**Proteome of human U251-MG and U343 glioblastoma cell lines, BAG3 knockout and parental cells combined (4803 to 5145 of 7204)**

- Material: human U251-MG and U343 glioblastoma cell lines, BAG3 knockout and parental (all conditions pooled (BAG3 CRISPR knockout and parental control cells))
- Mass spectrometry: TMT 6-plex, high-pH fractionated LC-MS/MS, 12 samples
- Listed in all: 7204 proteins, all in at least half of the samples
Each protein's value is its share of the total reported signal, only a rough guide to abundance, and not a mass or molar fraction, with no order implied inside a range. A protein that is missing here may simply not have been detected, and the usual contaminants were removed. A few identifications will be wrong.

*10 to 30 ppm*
Phospholipid-transporting ATPase ABCA3 (ABCA3); Costars family protein ABRACL (ABRACL); Actin-related protein 5 (ACTR5); Cytosolic carboxypeptidase 1 (AGTPBP1); Dolichyl pyrophosphate Glc1Man9GlcNAc2 alpha-1,3-glucosyltransferase (ALG8); N-acetylglucosamine-6-phosphate deacetylase (AMDHD2); Anaphase-promoting complex subunit 2 (ANAPC2); AP-3 complex subunit sigma-2 (AP3S2); Apoptotic protease-activating factor 1 (APAF1); Amyloid beta precursor protein binding family B member 2 (APBB2); DNA dC->dU-editing enzyme APOBEC-3C (APOBEC3C); Aryl hydrocarbon receptor nuclear translocator (ARNT); Arpin (ARPIN); Arf-GAP with SH3 domain, ANK repeat and PH domain-containing protein 2 (ASAP2); Arf-GAP with SH3 domain, ANK repeat and PH domain-containing protein 3 (ASAP3); Histone chaperone ASF1A (ASF1A); Autophagy-related protein 16-1 (ATG16L1); Atrophin-1 (ATN1); Polyamine-transporting ATPase 13A3 (ATP13A3).
V-type proton ATPase 116 kDa subunit a 2 (ATP6V0A2); Breast cancer anti-estrogen resistance protein 3 (BCAR3); B-cell CLL/lymphoma 7 protein family member C (BCL7C); BH3-interacting domain death agonist (BID); Lys-63-specific deubiquitinase BRCC36 (BRCC3); Bromodomain-containing protein 1 (BRD1); Bromodomain-containing protein 7 (BRD7); Uncharacterized protein C1orf50 (C1orf50); Phospholipid transfer protein C2CD2L (C2CD2L); Splicing factor Cactin (CACTIN); Calcium-binding and coiled-coil domain-containing protein 1 (CALCOCO1); Caspase-4 (CASP4); CCN family member 1 (CCN1); G1/S-specific cyclin-D1 (CCND1); Cyclin-Y (CCNY); CD70 antigen (CD70); Translation initiation factor eIF2 assembly protein (CDC123); Cadherin-13 (CDH13); Cyclin-dependent kinase 13 (CDK13).
Centromere protein M (CENPM); Cilia- and flagella-associated protein 36 (CFAP36); Cilia- and flagella-associated protein 97 (CFAP97); Glutathione-specific gamma-glutamylcyclotransferase 2 (CHAC2); Chromodomain-helicase-DNA-binding protein 9 (CHD9); Serine/threonine-protein kinase Chk2 (CHEK2); N-chimaerin (CHN1); Chondroitin sulfate synthase 3 (CHSY3); Protein Churchill (CHURC1); Calmin (CLMN); COX assembly mitochondrial protein homolog (CMC1); C-Maf-inducing protein (CMIP); CCR4-NOT transcription complex subunit 11 (CNOT11); Protein canopy homolog 3 (CNPY3); COMM domain-containing protein 1 (COMMD1); COP9 signalosome complex subunit 8 (COPS8); NADPH-dependent 3-demethoxyubiquinone 3-hydroxylase, mitochondrial (COQ7); CREB-regulated transcription coactivator 1 (CRTC1); Ketimine reductase mu-crystallin (CRYM).
Cullin-7 (CUL7); Cytochrome b-245 chaperone 1 (CYBC1); Dachshund homolog 1 (DACH1); Death-associated protein kinase 2 (DAPK2); DDB1- and CUL4-associated factor 11 (DCAF11); Dynactin subunit 5 (DCTN5); DCN1-like protein 5 (DCUN1D5); Putative hydrolase DDAH2 (DDAH2); ATP-dependent RNA helicase DDX19B (DDX19B); DENN domain-containing protein 2A (DENND2A); C-myc promoter-binding protein (DENND4A); Distal membrane-arm assembly complex protein 2 (DMAC2); DnaJ homolog subfamily B member 14 (DNAJB14); Dipeptidyl peptidase 8 (DPP8); Ribonuclease 3 (DROSHA); Dymeclin (DYM); Dynein light chain Tctex-type 1 (DYNLT1); Dual specificity tyrosine-phosphorylation-regulated kinase 1A (DYRK1A/DYRK1B); Ethylmalonyl-CoA decarboxylase (ECHDC1).
EGF-like repeat and discoidin I-like domain-containing protein 3 (EDIL3); EP300-interacting inhibitor of differentiation 2 (EID2); Very long chain fatty acid elongase 7 (ELOVL7); ER membrane protein complex subunit 10 (EMC10); ER membrane protein complex subunit 4 (EMC4); Beta-enolase (ENO3); Endoplasmic reticulum-Golgi intermediate compartment protein 3 (ERGIC3); ERBB receptor feedback inhibitor 1 (ERRFI1); Exosome complex component CSL4 (EXOSC1); Protein FAM107B (FAM107B); Soluble lamin-associated protein of 75 kDa (FAM169A); Fibulin-1 (FBLN1); Fibrillin-1 (FBN1); F-box only protein 30 (FBXO30); F-box only protein 4 (FBXO4); F-box only protein 7 (FBXO7); Fasciculation and elongation protein zeta-1 (FEZ1); Fibroblast growth factor receptor 1 (FGFR1); Gem-associated protein 6 (GEMIN6).
ADP-ribosylation factor-binding protein GGA2 (GGA2); Glutaredoxin-2, mitochondrial (GLRX2); GMP reductase 1 (GMPR); Guanine nucleotide-binding protein subunit alpha-12 (GNA12); Guanine nucleotide-binding protein G(I)/G(S)/G(O) subunit gamma-11 (GNG11); Glucosamine 6-phosphate N-acetyltransferase (GNPNAT1); Golgin subfamily A member 5 (GOLGA5); Golgin subfamily A member 7 (GOLGA7); Golgi phosphoprotein 3-like (GOLPH3L); Glypican-1 (GPC1); Golgi pH regulator B (GPR89B/GPR89A); Growth factor receptor-bound protein 10 (GRB10); Eukaryotic peptide chain release factor GTP-binding subunit ERF3B (GSPT2); Glutathione S-transferase theta-1 (GSTT1); General transcription factor IIH subunit 1 (GTF2H1); General transcription factor IIH subunit 2-like protein (GTF2H2C/GTF2H2); Histone H2AX (H2AX); HAUS augmin-like complex subunit 8 (HAUS8); Histone deacetylase 4 (HDAC4).
Adenosine 5'-monophosphoramidase HINT3 (HINT3); SWI/SNF-related matrix-associated actin-dependent regulator of chromatin subfamily E member 1-related (HMG20B); Homer protein homolog 3 (HOMER3); Putative heat shock protein HSP 90-beta 4 (HSP90AB4P); Protein-S-isoprenylcysteine O-methyltransferase (ICMT); Interferon-induced helicase C domain-containing protein 1 (IFIH1); Interferon-induced protein with tetratricopeptide repeats 3 (IFIT3); Interferon-related developmental regulator 1 (IFRD1); Interferon-related developmental regulator 2 (IFRD2); Immunoglobulin superfamily member 3 (IGSF3); Integrator complex subunit 4 (INTS4); Integrator complex subunit 5 (INTS5); Integrator complex subunit 8 (INTS8); Inositol 1,4,5-trisphosphate-gated calcium channel ITPR1 (ITPR1); Protein jagunal homolog 1 (JAGN1); Junctional adhesion molecule C (JAM3); Probable JmjC domain-containing histone demethylation protein 2C (JMJD1C); Junction-mediating and -regulatory protein (JMY); Katanin p60 ATPase-containing subunit A-like 1 (KATNAL1).
Kazrin (KAZN); E3 ubiquitin-protein ligase KCMF1 (KCMF1); Keratinocyte-associated transmembrane protein 2 (KCT2); BTB/POZ domain-containing adapter for CUL3-mediated RhoA degradation protein 3 (KCTD10); BTB/POZ domain-containing protein KCTD9 (KCTD9); Lysine-specific histone demethylase 2 (KDM1B); Kinesin-like protein KIF1A (KIF1A); Kinesin-associated protein 3 (KIFAP3); Kelch-like protein 11 (KLHL11); Kelch-like protein 42 (KLHL42); Laminin subunit beta-1 (LAMB1); Serine/threonine-protein kinase LATS1 (LATS1); tRNA wybutosine-synthesizing protein 4 (LCMT2); Legumain (LGMN); Leucine-rich repeat-containing protein 42 (LRRC42); U6 snRNA-associated Sm-like protein LSm1 (LSM1); U6 snRNA-associated Sm-like protein LSm7 (LSM7); Membrane-associated guanylate kinase, WW and PDZ domain-containing protein 3 (MAGI3); Mitochondrial assembly of ribosomal large subunit protein 1 (MALSU1).
Amine oxidase [flavin-containing] B (MAOB); Target of rapamycin complex 2 subunit MAPKAP1 (MAPKAP1); E3 ubiquitin-protein ligase MARCHF5 (MARCHF5); MAP/microtubule affinity-regulating kinase 3 (MARK3); Microspherule protein 1 (MCRS1); Calcium uniporter regulatory subunit MCUb, mitochondrial (MCUB); Chromatin modification-related protein MEAF6 (MEAF6); Mediator of RNA polymerase II transcription subunit 27 (MED27); Mediator of RNA polymerase II transcription subunit 28 (MED28); Mediator of RNA polymerase II transcription subunit 4 (MED4); Alpha-1,3-mannosyl-glycoprotein 2-beta-N-acetylglucosaminyltransferase (MGAT1); MAP kinase-interacting serine/threonine-protein kinase 1 (MKNK1); CDK-activating kinase assembly factor MAT1 (MNAT1); MOB kinase activator 2 (MOB2); Adenylyltransferase and sulfurtransferase MOCS3 (MOCS3); 5-formyltetrahydrofolate cyclo-ligase (MTHFS); Mitochondrial transcription rescue factor 1 (MTRES1); Myeloid differentiation primary response protein MyD88 (MYD88); N-alpha-acetyltransferase 16, NatA auxiliary subunit (NAA16).
N-alpha-acetyltransferase 40 (NAA40); ATP-dependent (S)-NAD(P)H-hydrate dehydratase (NAXD); Neurocalcin-delta (NCALD); Cytoplasmic protein NCK2 (NCK2); Nuclear receptor coactivator 7 (NCOA7); NADH dehydrogenase [ubiquinone] 1 alpha subcomplex assembly factor 3 (NDUFAF3); NADH dehydrogenase [ubiquinone] 1 beta subcomplex subunit 7 (NDUFB7); Adaptin ear-binding coat-associated protein 1 (NECAP1); Neurofascin (NFASC); NFATC2-interacting protein (NFATC2IP); Nuclear transcription factor Y subunit beta (NFYB); Neuroguidin (NGDN); NHS-like protein 1 (NHSL1); NF-kappa-B inhibitor-interacting Ras-like protein 2 (NKIRAS2); Glycylpeptide N-tetradecanoyltransferase 2 (NMT2); Nucleolar protein 3 (NOL3); H/ACA ribonucleoprotein complex subunit 3 (NOP10); COUP transcription factor 1 (NR2F1); Nuclear receptor-binding protein 2 (NRBP2).
5-cytosine rRNA methyltransferase NSUN4 (NSUN4); Cytosolic Fe-S cluster assembly factor NUBP1 (NUBP1); Nucleoporin NUP35 (NUP35); Nucleoporin NUP42 (NUP42); 5-oxoprolinase (OPLAH); Esterase OVCA2 (OVCA2); Prolyl 3-hydroxylase 3 (P3H3); Serine/threonine-protein kinase PAK 1 (PAK1); Pantothenate kinase 3 (PANK3); PRKC apoptosis WT1 regulator protein (PAWR); mRNA (2'-O-methyladenosine-N(6)-)-methyltransferase (PCIF1); Phosducin-like protein (PDCL); Platelet-derived growth factor receptor alpha (PDGFRA); [Pyruvate dehydrogenase (acetyl-transferring)] kinase isozyme 1, mitochondrial (PDK1); p53 and DNA damage-regulated protein 1 (PDRG1); 6-phosphofructo-2-kinase/fructose-2,6-bisphosphatase 2 (PFKFB2); Geranylgeranyl transferase type-1 subunit beta (PGGT1B); Phosphoglycerate kinase 2 (PGK2); PH domain leucine-rich repeat-containing protein phosphatase 1 (PHLPP1).
Phosphatidylinositol 5-phosphate 4-kinase type-2 alpha (PIP4K2A); E3 ubiquitin-protein ligase Praja-2 (PJA2); Pleckstrin homology domain-containing family G member 1 (PLEKHG1); Plexin-D1 (PLXND1); Pogo transposable element with KRAB domain (POGK); DNA polymerase epsilon catalytic subunit A (POLE); DNA-directed RNA polymerase II subunit RPB4 (POLR2D); DNA-directed RNA polymerases I, II, and III subunit RPABC3 (POLR2H); DNA-directed RNA polymerase III subunit RPC3 (POLR3C); Serine/threonine-protein phosphatase PP1-gamma catalytic subunit (PPP1CC); RelA-associated inhibitor (PPP1R13L); Serine/threonine-protein phosphatase 2A catalytic subunit beta isoform (PPP2CB); Serine/threonine-protein phosphatase 2A 65 kDa regulatory subunit A beta isoform (PPP2R1B); Serine/threonine-protein phosphatase 2A regulatory subunit B'' subunit alpha (PPP2R3A); PRKR-interacting protein 1 (PRKRIP1); Proteasome assembly chaperone 4 (PSMG4); Receptor-type tyrosine-protein phosphatase alpha (PTPRA); PX domain-containing protein kinase-like protein (PXK); Ras-related protein Rab-11B (RAB11B).
Ras-related protein Rab-36 (RAB36); Prenylated Rab acceptor protein 1 (RABAC1); Ras-related protein Ral-B (RALB); Ras-related protein Rap-2c (RAP2C); RNA-binding protein 45 (RBM45); Rabenosyn-5 (RBSN); ATP-dependent DNA helicase Q4 (RECQL4); Receptor expression-enhancing protein 3 (REEP3); Receptor expression-enhancing protein 4 (REEP4); DNA-binding protein RFX5 (RFX5); Rhomboid domain-containing protein 2 (RHBDD2); RAD50-interacting protein 1 (RINT1); Serine/threonine-protein kinase RIO3 (RIOK3); Regulator of microtubule dynamics protein 2 (RMDN2); Ribonuclease H2 subunit C (RNASEH2C); E3 ubiquitin-protein ligase RNF123 (RNF123); E3 ubiquitin-protein ligase RNF181 (RNF181); Active regulator of SIRT1 (RPS19BP1); Ras-related GTP-binding protein C (RRAGC).
Ribosomal RNA processing protein 36 homolog (RRP36); Lysine-specific demethylase 9 (RSBN1); NAD(P)H oxidoreductase RTN4IP1, mitochondrial (RTN4IP1); Retinoic acid receptor RXR-beta (RXRB); SAC3 domain-containing protein 1 (SAC3D1); Sterile alpha motif domain-containing protein 1 (SAMD1); Suppressor APC domain-containing protein 2 (SAPCD2); Stearoyl-CoA desaturase (SCD); Succinate dehydrogenase [ubiquinone] cytochrome b small subunit, mitochondrial (SDHD); Glia-derived nexin (SERPINE2); Sideroflexin-4 (SFXN4); Endophilin-A1 (SH3GL2); Sharpin (SHARPIN); NAD-dependent protein deacylase sirtuin-6 (SIRT6); S-phase kinase-associated protein 2 (SKP2); Mitochondrial outer membrane protein SLC25A46 (SLC25A46); Equilibrative nucleoside transporter 1 (SLC29A1); Choline transporter-like protein 1 (SLC44A1); Schlafen family member 5 (SLFN5).
Pre-mRNA-splicing factor SLU7 (SLU7); Mothers against decapentaplegic homolog 5 (SMAD5); Nonsense-mediated mRNA decay factor SMG5 (SMG5); Nonsense-mediated mRNA decay factor SMG7 (SMG7); Small integral membrane protein 12 (SMIM12); Histone-lysine N-methyltransferase SMYD3 (SMYD3); SNARE-associated protein Snapin (SNAPIN); Signal peptidase complex subunit 1 (SPCS1); SPRY domain-containing protein 4 (SPRYD4); Spectrin beta chain, non-erythrocytic 2 (SPTBN2); Serine/arginine-rich splicing factor 8 (SRSF8); Protein SSXT (SS18); Protein phosphatase Slingshot homolog 3 (SSH3); Translocon-associated protein subunit gamma (SSR3); Serine/threonine-protein kinase 17A (STK17A); Syntaxin-2 (STX2); Sin3 histone deacetylase corepressor complex component SDS3 (SUDS3); Sulfite oxidase, mitochondrial (SUOX); Synaptojanin-2 (SYNJ2).
Transcriptional adapter 3 (TADA3); Transcription initiation factor TFIID subunit 2 (TAF2); Transgelin (TAGLN); Tax1-binding protein 3 (TAX1BP3); TBC1 domain family member 22A (TBC1D22A); TATA box-binding protein-like 1 (TBPL1); Transcription elongation factor A protein-like 4 (TCEAL4); Tudor domain-containing protein 3 (TDRD3); THAP domain-containing protein 11 (THAP11); 52 kDa repressor of the inhibitor of the protein kinase (THAP12); Mitochondrial import inner membrane translocase subunit Tim29 (TIMM29); Metalloproteinase inhibitor 2 (TIMP2); Transmembrane protein 181 (TMEM181); Transmembrane protein 192 (TMEM192); Transmembrane protein 205 (TMEM205); Thymosin beta-4 (TMSB4X); Tumor necrosis factor alpha-induced protein 2 (TNFAIP2); TOM1-like protein 1 (TOM1L1); Mitochondrial import receptor subunit TOM6 homolog (TOMM6).
Torsin-3A (TOR3A); TRAF3-interacting protein 1 (TRAF3IP1); Trafficking protein particle complex subunit 5 (TRAPPC5); tRNA (uracil-5-)-methyltransferase homolog A (TRMT2A); U5 small nuclear ribonucleoprotein TSSC4 (TSSC4); Tetratricopeptide repeat protein 21B (TTC21B); Tubby-related protein 3 (TULP3/TUB/TULP1); Dolichyl-diphosphooligosaccharide--protein glycosyltransferase subunit TUSC3 (TUSC3); Speckle targeted PIP5K1A-regulated poly(A) polymerase (TUT1); Ubiquitin-conjugating enzyme E2 E3 (UBE2E3); NEDD8-conjugating enzyme UBE2F (UBE2F); Ubiquitin-conjugating enzyme E2 J1 (UBE2J1); Uracil phosphoribosyltransferase homolog (UPRT); Upstream stimulatory factor 1 (USF1); Ubiquitin carboxyl-terminal hydrolase 32 (USP32); Ubiquitin carboxyl-terminal hydrolase 9Y (USP9Y); Vascular endothelial zinc finger 1 (VEZF1); Vesicle transport through interaction with t-SNAREs homolog 1B (VTI1B); von Willebrand factor A domain-containing protein 5B2 (VWA5B2).
WD repeat-containing protein 35 (WDR35); WD repeat-containing protein 37 (WDR37); tRNA (guanine-N(7)-)-methyltransferase non-catalytic subunit WDR4 (WDR4); Integrator complex assembly factor WDR73 (WDR73); WD repeat domain phosphoinositide-interacting protein 2 (WIPI2); Protein WWC3 (WWC3); NEDD4-like E3 ubiquitin-protein ligase WWP2 (WWP2); DNA repair protein XRCC3 (XRCC3); Protein YIF1B (YIF1B); Zinc finger and BTB domain-containing protein 10 (ZBTB10); Transcriptional regulator Kaiso (ZBTB33); Protein zer-1 homolog (ZER1); AN1-type zinc finger protein 1 (ZFAND1); mRNA decay activator protein ZFP36L2 (ZFP36L2); E3 SUMO-protein ligase ZNF451 (ZNF451); Zinc finger protein 579 (ZNF579); Zinc-regulated GTPase metalloprotein activator 1A (ZNG1A/ZNG1B); Protein ZNRD2 (ZNRD2); U2 small nuclear ribonucleoprotein auxiliary factor 35 kDa subunit-related protein 2 (ZRSR2).
Protein zyg-11 homolog B (ZYG11B).